# alpha-Linolenoyl ethanolamide

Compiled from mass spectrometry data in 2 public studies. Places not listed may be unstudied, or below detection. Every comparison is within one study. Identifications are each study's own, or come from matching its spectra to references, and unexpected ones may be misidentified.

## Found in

blood plasma (Mirounga angustirostris)  1 study
blood serum (Mus musculus)  1 study
feces (Mus musculus)  1 study

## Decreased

grain-based chow vs low-fiber purified diet, both with anti-PD-1 — feces of female C57BL/6J mice bearing subcutaneous tumors — 2.6× (n=6)